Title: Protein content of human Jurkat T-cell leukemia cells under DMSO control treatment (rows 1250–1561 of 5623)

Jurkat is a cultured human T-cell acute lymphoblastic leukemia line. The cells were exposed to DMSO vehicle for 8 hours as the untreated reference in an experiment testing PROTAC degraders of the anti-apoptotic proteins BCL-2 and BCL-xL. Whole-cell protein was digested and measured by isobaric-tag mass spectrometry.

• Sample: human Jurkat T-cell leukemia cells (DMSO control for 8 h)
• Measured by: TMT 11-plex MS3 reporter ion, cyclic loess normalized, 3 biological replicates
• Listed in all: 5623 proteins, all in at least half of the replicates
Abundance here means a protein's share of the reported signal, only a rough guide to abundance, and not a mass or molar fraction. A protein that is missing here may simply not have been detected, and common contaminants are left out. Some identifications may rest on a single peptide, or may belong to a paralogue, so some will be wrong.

symbol,protein_id,name,abundance (%)
YTHDF3,Q7Z739,YTH domain-containing family protein 3,0.013
VPS26A,O75436,Vacuolar protein sorting-associated protein 26A,0.013
PPP1R7,Q15435,Protein phosphatase 1 regulatory subunit 7,0.013
ELAC2,Q9BQ52,Zinc phosphodiesterase ELAC protein 2,0.013
SNX6,Q9UNH7,Sorting nexin-6,0.013
CTBP1,Q13363,C-terminal-binding protein 1,0.013
CLPB,Q9H078,Mitochondrial disaggregase,0.013
DDX56,Q9NY93,Probable ATP-dependent RNA helicase DDX56,0.013
SRPK1,Q96SB4,SRSF protein kinase 1,0.013
ATP5IF1,Q9UII2,"ATPase inhibitor, mitochondrial",0.013
DIMT1,Q9UNQ2,Dimethyladenosine transferase,0.013
CIRBP,Q14011,Cold-inducible RNA-binding protein,0.013
PPAN,Q9NQ55,Suppressor of SWI4 1 homolog,0.013
RBBP7,Q16576,Histone-binding protein RBBP7,0.013
PABPN1,Q86U42,Polyadenylate-binding protein 2,0.013
PRRC1,Q96M27,Protein PRRC1,0.013
DNAAF5,Q86Y56,Dynein axonemal assembly factor 5,0.013
MTA1,Q13330,Metastasis-associated protein MTA1,0.013
LMAN1,P49257,Protein ERGIC-53,0.013
THUMPD1,Q9NXG2,THUMP domain-containing protein 1,0.013
RHEB,Q15382,GTP-binding protein Rheb,0.013
ACAD9,Q9H845,"Complex I assembly factor ACAD9, mitochondrial",0.013
TRIP13,Q15645,Pachytene checkpoint protein 2 homolog,0.013
PTCD3,Q96EY7,Small ribosomal subunit protein mS39,0.013
YBX3,P16989,Y-box-binding protein 3,0.013
THOP1,P52888,Thimet oligopeptidase,0.013
ACOT13,Q9NPJ3,Acyl-coenzyme A thioesterase 13,0.012
CARM1,Q86X55,Histone-arginine methyltransferase CARM1,0.012
GPS1,Q13098,COP9 signalosome complex subunit 1,0.012
MANF,P55145,Mesencephalic astrocyte-derived neurotrophic factor,0.012
NHP2,Q9NX24,H/ACA ribonucleoprotein complex subunit 2,0.012
CCDC86,Q9H6F5,Coiled-coil domain-containing protein 86,0.012
WBP11,Q9Y2W2,WW domain-binding protein 11,0.012
XAB2,Q9HCS7,Pre-mRNA-splicing factor SYF1,0.012
NDUFC2,O95298,NADH dehydrogenase [ubiquinone] 1 subunit C2,0.012
SMCHD1,A6NHR9,Structural maintenance of chromosomes flexible hinge domain-containing protein 1,0.012
AP1G1,O43747,AP-1 complex subunit gamma-1,0.012
PHF6,Q8IWS0,PHD finger protein 6,0.012
APMAP,Q9HDC9,Adipocyte plasma membrane-associated protein,0.012
LSM8,O95777,U6 snRNA-associated Sm-like protein LSm8,0.012
DHPS,P49366,Deoxyhypusine synthase,0.012
DAP3,P51398,Small ribosomal subunit protein mS29,0.012
RFC1,P35251,Replication factor C subunit 1,0.012
POLDIP2,Q9Y2S7,Polymerase delta-interacting protein 2,0.012
UBE3A,Q05086,Ubiquitin-protein ligase E3A,0.012
CRNKL1,Q9BZJ0,Crooked neck-like protein 1,0.012
DDX19A/DDX19B,Q9NUU7,ATP-dependent RNA helicase DDX19A,0.012
PPP2R2A,P63151,Serine/threonine-protein phosphatase 2A 55 kDa regulatory subunit B alpha isoform,0.012
MMUT,P22033,"Methylmalonyl-CoA mutase, mitochondrial",0.012
PYGB,P11216,"Glycogen phosphorylase, brain form",0.012
PRPF31,Q8WWY3,U4/U6 small nuclear ribonucleoprotein Prp31,0.012
TMOD3,Q9NYL9,Tropomodulin-3,0.012
TOMM5,Q8N4H5,Mitochondrial import receptor subunit TOM5 homolog,0.012
U2AF1/U2AF1L4,Q01081,Splicing factor U2AF 35 kDa subunit,0.012
RAD23A,P54725,UV excision repair protein RAD23 homolog A,0.012
BLVRA,P53004,Biliverdin reductase A,0.012
GPX4,P36969,Phospholipid hydroperoxide glutathione peroxidase GPX4,0.012
THUMPD3,Q9BV44,tRNA (guanine(6)-N(2))-methyltransferase THUMP3,0.012
LSM4,Q9Y4Z0,U6 snRNA-associated Sm-like protein LSm4,0.012
NOC3L,Q8WTT2,Nucleolar complex protein 3 homolog,0.012
CD2AP,Q9Y5K6,CD2-associated protein,0.012
LUC7L,Q9NQ29,Putative RNA-binding protein Luc7-like 1,0.012
THEMIS,Q8N1K5,Protein THEMIS,0.012
PDCD10,Q9BUL8,Programmed cell death protein 10,0.012
PIP4K2A,P48426,Phosphatidylinositol 5-phosphate 4-kinase type-2 alpha,0.012
CNP,P09543,"2',3'-cyclic-nucleotide 3'-phosphodiesterase",0.012
HSPA14,Q0VDF9,Heat shock 70 kDa protein 14,0.012
CISD2,Q8N5K1,CDGSH iron-sulfur domain-containing protein 2,0.012
SH3KBP1,Q96B97,SH3 domain-containing kinase-binding protein 1,0.012
FKBP8,Q14318,Peptidyl-prolyl cis-trans isomerase FKBP8,0.012
CLPP,Q16740,"ATP-dependent Clp protease proteolytic subunit, mitochondrial",0.012
RCOR1,Q9UKL0,REST corepressor 1,0.012
DTYMK,P23919,Thymidylate kinase,0.012
GET3,O43681,ATPase GET3,0.012
LSM6,P62312,U6 snRNA-associated Sm-like protein LSm6,0.012
TMA7/TMA7B,Q9Y2S6,Translation machinery-associated protein 7,0.012
MDC1,Q14676,Mediator of DNA damage checkpoint protein 1,0.012
G3BP2,Q9UN86,Ras GTPase-activating protein-binding protein 2,0.012
TDP2,O95551,Tyrosyl-DNA phosphodiesterase 2,0.012
KNTC1,P50748,Kinetochore-associated protein 1,0.012
FAM162A,Q96A26,Protein FAM162A,0.012
DCTPP1,Q9H773,dCTP pyrophosphatase 1,0.012
SOD1,P00441,Superoxide dismutase [Cu-Zn],0.012
CSTF3,Q12996,Cleavage stimulation factor subunit 3,0.012
ARMC6,Q6NXE6,Armadillo repeat-containing protein 6,0.012
GSS,P48637,Glutathione synthetase,0.012
KYAT3,Q6YP21,Kynurenine--oxoglutarate transaminase 3,0.012
NAPG,Q99747,Gamma-soluble NSF attachment protein,0.012
ACSF3,Q4G176,"Malonate--CoA ligase ACSF3, mitochondrial",0.012
NEDD8,Q15843,Ubiquitin-like protein NEDD8,0.012
NDUFS1,P28331,"NADH-ubiquinone oxidoreductase 75 kDa subunit, mitochondrial",0.011
FKBP5,Q13451,Peptidyl-prolyl cis-trans isomerase FKBP5,0.011
LIPA,P38571,Lysosomal acid lipase/cholesteryl ester hydrolase,0.011
CYB5B,O43169,Cytochrome b5 type B,0.011
HPF1,Q9NWY4,Histone PARylation factor 1,0.011
CSTB,P04080,Cystatin-B,0.011
ABCF1,Q8NE71,ATP-binding cassette sub-family F member 1,0.011
MRPL1,Q9BYD6,Large ribosomal subunit protein uL1m,0.011
RPS27/RPS27L,P42677,Small ribosomal subunit protein eS27,0.011
CLTA,P09496,Clathrin light chain A,0.011
POLD1,P28340,DNA polymerase delta catalytic subunit,0.011
ABCD3,P28288,ATP-binding cassette sub-family D member 3,0.011
NAA10,P41227,N-alpha-acetyltransferase 10,0.011
MARCKSL1,P49006,MARCKS-related protein,0.011
CPNE1,Q99829,Copine-1,0.011
ATP5MK,Q96IX5,"ATP synthase F(0) complex subunit k, mitochondrial",0.011
AQR,O60306,RNA helicase aquarius,0.011
GRSF1,Q12849,G-rich sequence factor 1,0.011
NEK7,Q8TDX7,Serine/threonine-protein kinase Nek7,0.011
TRAPPC3,O43617,Trafficking protein particle complex subunit 3,0.011
SUPT6H,Q7KZ85,Transcription elongation factor SPT6,0.011
SEC13,P55735,Protein SEC13 homolog,0.011
SEC23IP,Q9Y6Y8,SEC23-interacting protein,0.011
ARL3,P36405,ADP-ribosylation factor-like protein 3,0.011
DDI2,Q5TDH0,Protein DDI1 homolog 2,0.011
UHRF1,Q96T88,E3 ubiquitin-protein ligase UHRF1,0.011
ECI2,O75521,Enoyl-CoA delta isomerase 2,0.011
SYNE2,Q8WXH0,Nesprin-2,0.011
GNAS,Q5JWF2,Guanine nucleotide-binding protein G(s) subunit alpha isoforms XLas,0.011
LRRFIP1,Q32MZ4,Leucine-rich repeat flightless-interacting protein 1,0.011
UBE2K,P61086,Ubiquitin-conjugating enzyme E2 K,0.011
TUBG1/TUBG2,P23258,Tubulin gamma-1 chain,0.011
PLPBP,O94903,Pyridoxal phosphate homeostasis protein,0.011
PRPS2,P11908,Ribose-phosphate pyrophosphokinase 2,0.011
DDX41,Q9UJV9,Probable ATP-dependent RNA helicase DDX41,0.011
WDR3,Q9UNX4,WD repeat-containing protein 3,0.011
HMOX2,P30519,Heme oxygenase 2,0.011
UBQLN1,Q9UMX0,Ubiquilin-1,0.011
TIAL1,Q01085,Nucleolysin TIAR,0.011
YKT6,O15498,Synaptobrevin homolog YKT6,0.011
NPLOC4,Q8TAT6,Nuclear protein localization protein 4 homolog,0.011
SNAP23,O00161,Synaptosomal-associated protein 23,0.011
MRPS22,P82650,Small ribosomal subunit protein mS22,0.011
CDC27,P30260,Cell division cycle protein 27 homolog,0.011
ARL1,P40616,ADP-ribosylation factor-like protein 1,0.011
ATG3,Q9NT62,Ubiquitin-like-conjugating enzyme ATG3,0.011
NUDCD1,Q96RS6,NudC domain-containing protein 1,0.011
FAM136A,Q96C01,Protein FAM136A,0.011
LTV1,Q96GA3,Protein LTV1 homolog,0.011
UBE2O,Q9C0C9,(E3-independent) E2 ubiquitin-conjugating enzyme,0.011
TIA1,P31483,Cytotoxic granule associated RNA binding protein TIA1,0.011
EMC1,Q8N766,ER membrane protein complex subunit 1,0.011
CHLSN,Q9BRJ6,Protein cholesin,0.011
LYPLA2,O95372,Acyl-protein thioesterase 2,0.011
FAHD2A/FAHD2B,Q96GK7,"Oxaloacetate tautomerase FAHD2A, mitochondrial",0.011
NPM3,O75607,Nucleoplasmin-3,0.011
CCDC124,Q96CT7,Coiled-coil domain-containing protein 124,0.011
NDUFAB1,O14561,"Acyl carrier protein, mitochondrial",0.011
MSI2,Q96DH6,RNA-binding protein Musashi homolog 2,0.011
MAT2B,Q9NZL9,Methionine adenosyltransferase 2 subunit beta,0.011
IPO9,Q96P70,Importin-9,0.011
OCIAD2,Q56VL3,OCIA domain-containing protein 2,0.011
DSTN,P60981,Destrin,0.011
PTPN6,P29350,Tyrosine-protein phosphatase non-receptor type 6,0.011
ZMPSTE24,O75844,CAAX prenyl protease 1 homolog,0.011
HBS1L,Q9Y450,HBS1-like protein,0.011
NUP214,P35658,Nuclear pore complex protein Nup214,0.011
NUP54,Q7Z3B4,Nucleoporin p54,0.011
TRIM25,Q14258,E3 ubiquitin/ISG15 ligase TRIM25,0.011
UBE2G1,P62253,Ubiquitin-conjugating enzyme E2 G1,0.01
GAPVD1,Q14C86,GTPase-activating protein and VPS9 domain-containing protein 1,0.01
EIF3K,Q9UBQ5,Eukaryotic translation initiation factor 3 subunit K,0.01
ADRM1,Q16186,Proteasomal ubiquitin receptor ADRM1,0.01
SLC25A11,Q02978,Mitochondrial 2-oxoglutarate/malate carrier protein,0.01
PUS7,Q96PZ0,Pseudouridylate synthase 7 homolog,0.01
CTCF,P49711,Transcriptional repressor CTCF,0.01
RFC3,P40938,Replication factor C subunit 3,0.01
CTR9,Q6PD62,RNA polymerase-associated protein CTR9 homolog,0.01
PKN1,Q16512,Serine/threonine-protein kinase N1,0.01
PFDN4,Q9NQP4,Prefoldin subunit 4,0.01
RPL37A,P61513,Large ribosomal subunit protein eL43,0.01
HINT2,Q9BX68,Adenosine 5'-monophosphoramidase HINT2,0.01
MRPL11,Q9Y3B7,Large ribosomal subunit protein uL11m,0.01
LZIC,Q8WZA0,Protein LZIC,0.01
UFD1,Q92890,Ubiquitin recognition factor in ER-associated degradation protein 1,0.01
BAZ1A,Q9NRL2,Bromodomain adjacent to zinc finger domain protein 1A,0.01
NCKAP1L,P55160,Nck-associated protein 1-like,0.01
ACOX1,Q15067,Peroxisomal acyl-coenzyme A oxidase 1,0.01
UTP14A,Q9BVJ6,U3 small nucleolar RNA-associated protein 14 homolog A,0.01
CAMK4,Q16566,Calcium/calmodulin-dependent protein kinase type IV,0.01
APBB1IP,Q7Z5R6,Amyloid beta A4 precursor protein-binding family B member 1-interacting protein,0.01
ATP6V1C1,P21283,V-type proton ATPase subunit C 1,0.01
EIF2AK2,P19525,"Interferon-induced, double-stranded RNA-activated protein kinase",0.01
UFL1,O94874,E3 UFM1-protein ligase 1,0.01
IKZF1,Q13422,DNA-binding protein Ikaros,0.01
NLN,Q9BYT8,"Neurolysin, mitochondrial",0.01
BAG6,P46379,Large proline-rich protein BAG6,0.01
KATNAL2,Q8IYT4,Katanin p60 ATPase-containing subunit A-like 2,0.01
UTP20,O75691,Small subunit processome component 20 homolog,0.01
NIPSNAP2,O75323,Protein NipSnap homolog 2,0.01
DDX20,Q9UHI6,Probable ATP-dependent RNA helicase DDX20,0.01
GBF1,Q92538,Golgi-specific brefeldin A-resistance guanine nucleotide exchange factor 1,0.01
BRD4,O60885,Bromodomain-containing protein 4,0.01
EDC3,Q96F86,Enhancer of mRNA-decapping protein 3,0.01
TFG,Q92734,Protein TFG,0.01
TXNL4A,P83876,Thioredoxin-like protein 4A,0.01
SMARCB1,Q12824,SWI/SNF-related matrix-associated actin-dependent regulator of chromatin subfamily B member 1,0.01
HK2,P52789,Hexokinase-2,0.01
RAB35,Q15286,Ras-related protein Rab-35,0.01
ZRANB2,O95218,Zinc finger Ran-binding domain-containing protein 2,0.01
CHTOP,Q9Y3Y2,Chromatin target of PRMT1 protein,0.01
VN1R5,Q7Z5H4,Vomeronasal type-1 receptor 5,0.01
METAP2,P50579,Methionine aminopeptidase 2,0.0099
SMARCE1,Q969G3,SWI/SNF-related matrix-associated actin-dependent regulator of chromatin subfamily E member 1,0.0099
SPCS2,Q15005,Signal peptidase complex subunit 2,0.0099
SRPK2,P78362,SRSF protein kinase 2,0.0099
ROCK1,Q13464,Rho-associated protein kinase 1,0.0099
COMT,P21964,Catechol O-methyltransferase,0.0099
PMVK,Q15126,Phosphomevalonate kinase,0.0099
MAPRE2,Q15555,Microtubule-associated protein RP/EB family member 2,0.0099
MYO1B,O43795,Unconventional myosin-Ib,0.0099
AP3B1,O00203,AP-3 complex subunit beta-1,0.0099
DPM1,O60762,Dolichol-phosphate mannosyltransferase subunit 1,0.0098
TCF12,Q99081,Transcription factor 12,0.0098
PIN1,Q13526,Peptidyl-prolyl cis-trans isomerase NIMA-interacting 1,0.0098
PM20D2,Q8IYS1,Xaa-Arg dipeptidase,0.0098
NDRG3,Q9UGV2,Protein NDRG3,0.0098
GRWD1,Q9BQ67,Glutamate-rich WD repeat-containing protein 1,0.0098
CTDSPL2,Q05D32,CTD small phosphatase-like protein 2,0.0098
TRMT6,Q9UJA5,tRNA (adenine(58)-N(1))-methyltransferase non-catalytic subunit TRM6,0.0098
SUMO3/SUMO4,P55854,Small ubiquitin-related modifier 3,0.0098
PSME3IP1,Q9GZU8,PSME3-interacting protein,0.0097
RPRD1B,Q9NQG5,Regulation of nuclear pre-mRNA domain-containing protein 1B,0.0097
MOGS,Q13724,Mannosyl-oligosaccharide glucosidase,0.0097
ACTA1/ACTC1/ACTG2/…,P68133,"Actin, alpha skeletal muscle",0.0097
LRBA,P50851,Lipopolysaccharide-responsive and beige-like anchor protein,0.0097
ACTL6A,O96019,Actin-like protein 6A,0.0097
GNL1,P36915,Guanine nucleotide-binding protein-like 1,0.0097
LSM14A,Q8ND56,Protein LSM14 homolog A,0.0097
EXOSC10,Q01780,Exosome complex component 10,0.0097
NT5DC1,Q5TFE4,5'-nucleotidase domain-containing protein 1,0.0097
STAU2,Q9NUL3,Double-stranded RNA-binding protein Staufen homolog 2,0.0096
GAR1,Q9NY12,H/ACA ribonucleoprotein complex subunit 1,0.0096
ARL6IP5,O75915,PRA1 family protein 3,0.0096
TNPO3,Q9Y5L0,Transportin-3,0.0096
PSMB2,P49721,Proteasome subunit beta type-2,0.0096
GFM1,Q96RP9,"Elongation factor G, mitochondrial",0.0095
CDK5,Q00535,Cyclin-dependent kinase 5,0.0095
DAD1,P61803,Dolichyl-diphosphooligosaccharide--protein glycosyltransferase subunit DAD1,0.0095
UFC1,Q9Y3C8,Ubiquitin-fold modifier-conjugating enzyme 1,0.0095
ENOPH1,Q9UHY7,Enolase-phosphatase E1,0.0095
ETNK1,Q9HBU6,Ethanolamine kinase 1,0.0095
PDCL3,Q9H2J4,Phosducin-like protein 3,0.0095
POGZ,Q7Z3K3,Pogo transposable element with ZNF domain,0.0095
UGP2,Q16851,UTP--glucose-1-phosphate uridylyltransferase,0.0095
DEF6,Q9H4E7,Differentially expressed in FDCP 6 homolog,0.0094
CCNB1,P14635,G2/mitotic-specific cyclin-B1,0.0094
GTF3C1,Q12789,General transcription factor 3C polypeptide 1,0.0094
ANKHD1,Q8IWZ3,Ankyrin repeat and KH domain-containing protein 1,0.0094
AP2A2,O94973,AP-2 complex subunit alpha-2,0.0094
CPNE3,O75131,Copine-3,0.0094
LSM12,Q3MHD2,Protein LSM12,0.0093
RBM34,P42696,RNA-binding protein 34,0.0093
APIP,Q96GX9,Methylthioribulose-1-phosphate dehydratase,0.0093
NDUFB5,O43674,"NADH dehydrogenase [ubiquinone] 1 beta subcomplex subunit 5, mitochondrial",0.0093
AGK,Q53H12,"Acylglycerol kinase, mitochondrial",0.0093
PRKAG1,P54619,5'-AMP-activated protein kinase subunit gamma-1,0.0093
CRYBG1,Q9Y4K1,Beta/gamma crystallin domain-containing protein 1,0.0093
FIP1L1,Q6UN15,Pre-mRNA 3'-end-processing factor FIP1,0.0093
SDAD1,Q9NVU7,Protein SDA1 homolog,0.0093
GDI1,P31150,Rab GDP dissociation inhibitor alpha,0.0092
PSMG2,Q969U7,Proteasome assembly chaperone 2,0.0092
SF3B5,Q9BWJ5,Splicing factor 3B subunit 5,0.0092
UBE2V1,Q13404,Ubiquitin-conjugating enzyme E2 variant 1,0.0092
SEC23B,Q15437,Protein transport protein Sec23B,0.0092
OGDH,Q02218,2-oxoglutarate dehydrogenase complex component E1,0.0092
TKFC,Q3LXA3,Triokinase/FMN cyclase,0.0092
MYO1G,B0I1T2,Unconventional myosin-Ig,0.0092
SEC23A,Q15436,Protein transport protein Sec23A,0.0092
CMSS1,Q9BQ75,Protein CMSS1,0.0092
STAG2,Q8N3U4,Cohesin subunit SA-2,0.0092
BRK1,Q8WUW1,Protein BRICK1,0.0092
ELP1,O95163,Elongator complex protein 1,0.0091
GPKOW,Q92917,G-patch domain and KOW motifs-containing protein,0.0091
ZPR1,O75312,Zinc finger protein ZPR1,0.0091
PDCD6,O75340,Programmed cell death protein 6,0.0091
CDK5RAP3,Q96JB5,CDK5 regulatory subunit-associated protein 3,0.0091
SCAF4,O95104,SR-related and CTD-associated factor 4,0.0091
NUP62,P37198,Nuclear pore glycoprotein p62,0.0091
KIF23,Q02241,Kinesin-like protein KIF23,0.0091
HM13,Q8TCT9,Signal peptide peptidase,0.0091
NOC2L,Q9Y3T9,Nucleolar complex protein 2 homolog,0.0091
AGL,P35573,Glycogen debranching enzyme,0.009
ARL2,P36404,ADP-ribosylation factor-like protein 2,0.009
TTC4,O95801,Tetratricopeptide repeat protein 4,0.009
RRP1,P56182,Ribosomal RNA processing protein 1 homolog A,0.009
NDUFS3,O75489,"NADH dehydrogenase [ubiquinone] iron-sulfur protein 3, mitochondrial",0.009
FAH,P16930,Fumarylacetoacetase,0.009
PWP2,Q15269,Periodic tryptophan protein 2 homolog,0.009
SASH3,O75995,SAM and SH3 domain-containing protein 3,0.009
RPIA,P49247,Ribose-5-phosphate isomerase,0.009
B2M,P61769,Beta-2-microglobulin,0.009
NUFIP2,Q7Z417,FMR1-interacting protein NUFIP2,0.009
ATP6V1D,Q9Y5K8,V-type proton ATPase subunit D,0.009
PPWD1,Q96BP3,Peptidylprolyl isomerase domain and WD repeat-containing protein 1,0.009
TRIR,Q9BQ61,Telomerase RNA component interacting RNase,0.009
DBNL,Q9UJU6,Drebrin-like protein,0.0089
PPP1R8,Q12972,Nuclear inhibitor of protein phosphatase 1,0.0089
ENO2,P09104,Gamma-enolase,0.0089
PLS1,Q14651,Plastin-1,0.0089
UBAP2,Q5T6F2,Ubiquitin-associated protein 2,0.0089
H1-3,P16402,Histone H1.3,0.0089
MRPS17,Q9Y2R5,Small ribosomal subunit protein uS17m,0.0089
CYFIP1,Q7L576,Cytoplasmic FMR1-interacting protein 1,0.0089
TRNT1,Q96Q11,"CCA tRNA nucleotidyltransferase 1, mitochondrial",0.0088
VAPB,O95292,Vesicle-associated membrane protein-associated protein B/C,0.0088
HAGH,Q16775,"Hydroxyacylglutathione hydrolase, mitochondrial",0.0088
FTO,Q9C0B1,Alpha-ketoglutarate-dependent dioxygenase FTO,0.0088
KPNA1,P52294,Importin subunit alpha-5,0.0088
PAF1,Q8N7H5,RNA polymerase II-associated factor 1 homolog,0.0088
SEC61B,P60468,Protein transport protein Sec61 subunit beta,0.0088
DCUN1D5,Q9BTE7,DCN1-like protein 5,0.0087